Title: Leaf proteins of Oryza sativa cv. Nipponbare after seven days of drought versus well-watered plants

Nipponbare is a japonica rice cultivar with poor drought tolerance. Greenhouse-grown plants were held at 40% of soil field capacity for seven days and their leaves were compared with those of well-watered plants.

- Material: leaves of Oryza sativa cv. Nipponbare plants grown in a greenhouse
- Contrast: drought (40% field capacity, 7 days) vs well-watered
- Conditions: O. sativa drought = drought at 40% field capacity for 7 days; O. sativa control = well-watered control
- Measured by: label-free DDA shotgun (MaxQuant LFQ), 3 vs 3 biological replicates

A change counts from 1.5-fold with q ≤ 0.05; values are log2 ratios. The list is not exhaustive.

Of 1239 proteins tested, 1 was higher and none lower in “O. sativa drought” than in “O. sativa control”.

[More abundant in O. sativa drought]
- Ferritin (OsI_37168): +1.9, 3/3 agree

Ferritin stores iron in the chloroplast and limits free iron that could drive the formation of reactive oxygen species. Its accumulation under drought is consistent with a protective response to oxidative stress.